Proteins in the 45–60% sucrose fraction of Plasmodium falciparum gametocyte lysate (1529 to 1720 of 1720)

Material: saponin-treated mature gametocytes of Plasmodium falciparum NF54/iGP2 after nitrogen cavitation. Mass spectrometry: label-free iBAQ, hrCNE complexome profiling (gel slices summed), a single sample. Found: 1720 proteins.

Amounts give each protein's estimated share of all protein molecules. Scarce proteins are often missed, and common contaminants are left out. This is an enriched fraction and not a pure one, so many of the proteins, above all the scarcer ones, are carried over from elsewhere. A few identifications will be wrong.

Small heat shock protein HSP20, putative (PF3D7_0816500): 3 ppm; SNARE protein (PF3D7_1469100): 3 ppm; GRAM domain-containing protein (PF3D7_0803600.1): 2.9 ppm; Zinc finger protein, putative (PF3D7_1468900): 2.8 ppm; SUMO-activating enzyme subunit 1 (PF3D7_1144500): 2.8 ppm; Merozoite surface protein 6 (PF3D7_1035500): 2.8 ppm; Erythrocyte membrane protein 3 (PF3D7_0201900): 2.8 ppm; MSP7-like protein (PF3D7_1334400): 2.8 ppm; Putative cell division cycle ATPase (PF07_0047): 2.7 ppm; Trafficking protein particle complex subunit (PF3D7_0418500): 2.7 ppm; E3 ubiquitin-protein ligase (PF3D7_0704600): 2.7 ppm; PRESAN domain-containing protein (PF3D7_1001700): 2.6 ppm; Phosphoinositide-binding protein, putative (PF3D7_0720700): 2.6 ppm; Inner membrane complex protein 1i, putative (PF3D7_0823500): 2.6 ppm; Major facilitator superfamily domain-containing protein, putative (PF3D7_1440800): 2.6 ppm; Trafficking protein particle complex subunit 6A, putative (PF3D7_0618700): 2.6 ppm.
N2227-like protein, putative (PF3D7_0309300): 2.6 ppm; Ribosome assembly protein 4, putative (PF3D7_1146000): 2.6 ppm; Uncharacterized protein (PF3D7_1445700): 2.6 ppm; AP-1 complex subunit gamma, putative (PF3D7_1455500): 2.5 ppm; Thrombospondin-related apical membrane protein (PF3D7_1218000): 2.5 ppm; Glutamine-dependent NAD(+) synthetase, putative (PF3D7_0926700): 2.5 ppm; Uncharacterized protein (PF3D7_1108100): 2.5 ppm; PI31 domain-containing protein, putative (PF3D7_1010100): 2.5 ppm; MMS19-like protein, putative (PF3D7_0505000): 2.5 ppm; Pre-mRNA-processing-splicing factor 8, putative (PF3D7_0405400): 2.5 ppm; Enhancer of rudimentary homolog (PF3D7_1037700): 2.5 ppm; Uncharacterized protein (PF3D7_0104500): 2.4 ppm; Queuine tRNA-ribosyltransferase, putative (PF3D7_0717400): 2.4 ppm; RWD domain-containing protein, putative (PF3D7_1355900): 2.4 ppm; Elongation of fatty acids protein (PF3D7_0920000): 2.4 ppm; Rhoptry protein ROP14 (PF3D7_0613300): 2.3 ppm.
Exported lipase 2 (PF3D7_1001600): 2.3 ppm; WD repeat-containing protein (PF3D7_0606600): 2.2 ppm; Ring-infected erythrocyte surface antigen (PF3D7_1149200): 2.2 ppm; EFP domain-containing protein (PF3D7_0913400): 2.2 ppm; Uncharacterized protein (PF3D7_0214800): 2.2 ppm; PUB domain-containing protein, putative (PF3D7_0813500): 2.2 ppm; RAP protein, putative (PF3D7_0707800): 2.2 ppm; Serine/threonine-protein phosphatase (PF3D7_1423300): 2.1 ppm; Ankyrin-repeat protein, putative (PF3D7_0627100): 2.1 ppm; GAF domain-related protein, putative (PF3D7_0211500): 2.1 ppm; Replication factor C subunit 5, putative (PF3D7_1111100): 2.1 ppm; Uncharacterized protein (PF3D7_1301400): 2.1 ppm; ABC transporter I family member 1, putative (PF3D7_0319700): 2.1 ppm; PRESAN domain-containing protein (PF3D7_0401800): 2 ppm; Armadillo repeat protein (PF3D7_1456700): 2 ppm; RNA-binding protein, putative (PF3D7_1004400): 2 ppm.
Protein farnesyltransferase subunit alpha (PF3D7_1242600): 2 ppm; Metabolite/drug transporter, putative (PF3D7_1104800): 2 ppm; Inosine triphosphate pyrophosphatase (MAL7P1.110): 2 ppm; Apical merozoite protein (PF3D7_0419700): 2 ppm; Apicoplast ribosomal protein S10, putative (PF3D7_1460900.1): 2 ppm; Uncharacterized protein (PF3D7_1233400): 1.9 ppm; ABC transporter B family member 5, putative (PF3D7_1339900): 1.9 ppm; Sporozoite threonine and asparagine-rich protein (PF3D7_0702300): 1.9 ppm; CRAL/TRIO domain-containing protein, putative (PF3D7_0920700): 1.8 ppm; Ubiquitin-conjugating enzyme E2, putative (PF3D7_0812600): 1.8 ppm; Probable tRNA N6-adenosine threonylcarbamoyltransferase (PF3D7_1030600): 1.8 ppm; Eukaryotic translation initation factor 4 gamma (PF3D7_1312900): 1.8 ppm; Mini-chromosome maintenance complex-binding protein, putative (PF3D7_1412100): 1.8 ppm; Mitochondrial inner membrane protease ATP23, putative (PF3D7_1441700): 1.7 ppm; p25-alpha family protein, putative (PF3D7_1236600): 1.7 ppm; HSP90 co-chaperone p23 (PF3D7_0927000): 1.7 ppm.
Polyadenylate-binding protein-interacting protein 1, putative (PF3D7_1107300): 1.7 ppm; Ring-exported protein 3 (PF3D7_0936300): 1.7 ppm; Sporozoite surface protein P36 (PF36): 1.7 ppm; Polypyrimidine tract-binding protein, putative (PF3D7_0606500): 1.7 ppm; PRESAN domain-containing protein (PF3D7_1476300): 1.7 ppm; E2 ubiquitin-conjugating enzyme (PF3D7_1356300): 1.7 ppm; DUF1682 domain-containing protein (PF3D7_0318900): 1.7 ppm; Transcription factor Pcc1 (PF3D7_0610700): 1.7 ppm; Ferlin-like protein, putative (PF3D7_0806300): 1.6 ppm; ENTH domain-containing protein (PF3D7_1459600): 1.6 ppm; Regulator of chromosome condensation, putative (PF3D7_0403100): 1.6 ppm; Asparagine and aspartate rich protein 1 (PF3D7_1233600): 1.6 ppm; Protein GPR89, putative (PF3D7_1008500): 1.6 ppm; Apurinic-apyrimidinic endonuclease 1 (APN1): 1.6 ppm; Uncharacterized protein (PF3D7_1237900): 1.5 ppm; Uncharacterized protein (PF3D7_1113000): 1.5 ppm.
Nucleoside diphosphate kinase, putative (PF3D7_0605600): 1.5 ppm; LETM1-like protein, putative (PF3D7_0417300): 1.5 ppm; BolA-like protein, putative (PF3D7_0515800): 1.4 ppm; RanBPM and CLTH-like protein, putative (PF3D7_1336400): 1.4 ppm; ATP-dependent Clp protease regulatory subunit ClpC (PF3D7_1406600): 1.3 ppm; Uncharacterized protein (PF3D7_0215600): 1.3 ppm; Protein-serine/threonine phosphatase (PF3D7_1012700): 1.3 ppm; Queuine tRNA-ribosyltransferase-like protein (PF14_0322): 1.3 ppm; Uncharacterized protein (PF3D7_1026000): 1.3 ppm; Tubulin-specific chaperone, putative (PF3D7_0906910): 1.3 ppm; Apicoplast calcium binding protein 1 (PF3D7_1329700): 1.3 ppm; Serine/threonine-protein phosphatase (PF3D7_1466100): 1.3 ppm; Phosphatidylinositol 4-phosphate 5-kinase (PIP5K): 1.2 ppm; Protein CutA, putative (PF3D7_1249500): 1.2 ppm; Uncharacterized protein (PF3D7_0706500): 1.1 ppm; Uncharacterized protein (PF3D7_1133900): 1.1 ppm.
Probable cytosolic iron-sulfur protein assembly protein CIAO1 homolog (PF3D7_1209400): 1.1 ppm; ubiquitinyl hydrolase 1 (PF3D7_1408700): 1.1 ppm; ATP-dependent zinc metalloprotease FTSH, putative (PF3D7_1119600): 1.1 ppm; Uncharacterized protein (PF3D7_0212500): 1.1 ppm; Gametocyte-specific protein (PF3D7_1038400): 1.1 ppm; Replication factor C subunit 1 (PF3D7_0219600): 1.1 ppm; Oocyst capsule protein Cap93, putative (PF3D7_1143800): 1 ppm; Inner membrane complex protein 1c, putative (PF3D7_1003600): 1 ppm; Replication factor C subunit 3, putative (PF3D7_1463200): 1 ppm; PRESAN domain-containing protein (PF3D7_1401600): 1 ppm; Uncharacterized protein (PF3D7_0505400): 0.97 ppm; Uncharacterized protein (PF3D7_0313600): 0.94 ppm; Sporozoite surface protein 3, putative (PF3D7_0812300): 0.94 ppm; RING finger protein RNF1 (PF3D7_0314700): 0.93 ppm; Uncharacterized protein (PF3D7_1328200): 0.89 ppm; PDZ domain-containing protein (PF3D7_0307800): 0.88 ppm.
Calcium-dependent protein kinase 7 (PF3D7_1123100): 0.88 ppm; DEAD box protein 1 (PF3D7_0521700): 0.85 ppm; Erythrocyte binding antigen-140 (PF3D7_1301600): 0.83 ppm; Ubiquitin-like protein, putative (PF3D7_0922100): 0.82 ppm; Uncharacterized protein (PF3D7_1237100): 0.82 ppm; PHAX domain-containing protein, putative (PF3D7_1021900): 0.79 ppm; Iron-sulfur cluster assembly protein SufD (SufD): 0.79 ppm; VAC14 domain-containing protein, putative (PF3D7_1225700): 0.76 ppm; Magnesium transporter (PF3D7_1304200.2): 0.75 ppm; Leucine carboxyl methyltransferase 1 (PF3D7_1439700): 0.73 ppm; RNA-binding protein, putative (PF3D7_1110400): 0.73 ppm; Cilia- and flagella-associated protein 52 (PF3D7_1348700): 0.71 ppm; ATP-dependent Clp protease proteolytic subunit (PF3D7_0307400): 0.7 ppm; Ribosome production factor 2 homolog (PF3D7_1028400): 0.68 ppm; AP-1 complex subunit mu-1 (PF3D7_1311400): 0.68 ppm; Cyclase-associated protein (PF3D7_0105300): 0.68 ppm.
Haloacid dehalogenase-like hydrolase, putative (PF3D7_1118400): 0.67 ppm; t-SNARE coiled-coil homology domain-containing protein (PF3D7_1427300): 0.67 ppm; Uncharacterized protein (PF3D7_0616300): 0.66 ppm; Uncharacterized protein (PF3D7_1352400): 0.66 ppm; Uncharacterized protein (PF3D7_0218100): 0.64 ppm; Eukaryotic translation initiation factor subunit eIF2A, putative (PF3D7_1019000): 0.64 ppm; Sporozoite surface protein P36p (PF52): 0.63 ppm; Plasmodium RESA N-terminal domain-containing protein (PF3D7_1205300): 0.63 ppm; Plasmoredoxin (PF3D7_0303600): 0.62 ppm; Eukaryotic translation initiation factor 5, putative (PF3D7_1206700): 0.61 ppm; Uncharacterized protein (PF3D7_0704300): 0.61 ppm; Uncharacterized protein (PF3D7_1241200): 0.6 ppm; Orotate phosphoribosyltransferase (PF3D7_0512700): 0.53 ppm; MORN repeat-containing protein 1 (PF3D7_1031200): 0.52 ppm; DNA-directed RNA polymerase (PF3D7_0509400): 0.52 ppm; Cytoadherence linked asexual protein 8 (PF3D7_0831600): 0.51 ppm.
Cation transporting P-ATPase (PF3D7_0504000): 0.5 ppm; Merozoite surface protein 5 (PF3D7_0206900.2): 0.5 ppm; Reticulocyte-binding protein homolog 2b (RH2b): 0.49 ppm; EF-hand calcium-binding domain-containing protein, putative (PF3D7_1463900): 0.44 ppm; Uncharacterized protein (PF3D7_1122400): 0.42 ppm; Uncharacterized protein (PF3D7_1104300): 0.41 ppm; Uncharacterized protein (PF3D7_1369400): 0.41 ppm; Symplekin_C domain-containing protein (PF3D7_1218200): 0.41 ppm; Transcription elongation factor SPT5, putative (PF3D7_0610900): 0.4 ppm; Uncharacterized protein PF13_0277 (PF13_0277): 0.4 ppm; Merozoite surface protein MSA180 (PF3D7_1014100): 0.38 ppm; Uncharacterized protein (PF3D7_1147300): 0.35 ppm; SNARE protein, putative (PF3D7_0530100): 0.34 ppm; Choline-phosphate cytidylyltransferase (PF3D7_1316600): 0.31 ppm; Cullin-like protein, putative (PF3D7_0629800): 0.3 ppm; Rps4 protein (rps4): 0.3 ppm.
CCAAT-box DNA binding protein subunit B (PF3D7_0618000): 0.29 ppm; AP2 domain transcription factor, putative (PF3D7_1107800): 0.28 ppm; Alpha/beta-hydrolase, putative (PF3D7_1328500): 0.28 ppm; Gamma-tubulin complex component, putative (PF3D7_1453400): 0.26 ppm; Clp (C) protein (Clp): 0.26 ppm; Uncharacterized protein (PF3D7_1474000): 0.25 ppm; Uncharacterized protein (PF3D7_1136000): 0.25 ppm; PRESAN domain-containing protein (PF3D7_0832200.1): 0.23 ppm; Pre-mRNA-splicing factor SYF1, putative (PF3D7_1235900): 0.23 ppm; Uncharacterized protein (PF3D7_0313800): 0.21 ppm; GTPase-activating protein, putative (PF3D7_0804900): 0.2 ppm; Splicing factor 3B subunit 1, putative (PF3D7_0308900): 0.19 ppm; Calcyclin-binding protein, putative (PF3D7_0933200): 0.19 ppm; TOG domain-containing protein (PF3D7_1322200): 0.17 ppm; Zinc finger protein, putative (PF3D7_1310300): 0.16 ppm; Dynamin-like protein (PF3D7_1037500): 0.16 ppm.
Sas10 domain-containing protein, putative (PF3D7_1358100): 0.15 ppm; Uncharacterized protein (PF3D7_1369600): 0.13 ppm; Translational activator GCN1, putative (PF3D7_1305300): 0.13 ppm; Uncharacterized protein (PF3D7_1348600): 0.11 ppm; DNA-(apurinic or apyrimidinic site) endonuclease (APE1): 0.11 ppm; AP2 domain transcription factor, putative (PF3D7_1239200): 0.11 ppm; Mediator of RNA polymerase II transcription subunit 14 (PF3D7_0709300): 0.092 ppm; Zinc finger protein, putative (PF3D7_1344300): 0.072 ppm; NAD(P)-binding protein, putative (PF3D7_0409500): 0.068 ppm; 6-cysteine protein (PF3D7_0317100): 0.067 ppm; Pre-mRNA-splicing factor ATP-dependent RNA helicase PRP43, putative (PF3D7_0917600): 0.063 ppm; SWIB/MDM2 domain-containing protein (PF3D7_0611400): 0.058 ppm; Uncharacterized protein (PF3D7_1021100): 0.056 ppm; Chromatin remodeling protein (PF3D7_1104200): 0.047 ppm; MORN repeat protein, putative (PF3D7_1306500): 0.035 ppm; FHA domain protein, putative (PF3D7_0909700): 0.031 ppm.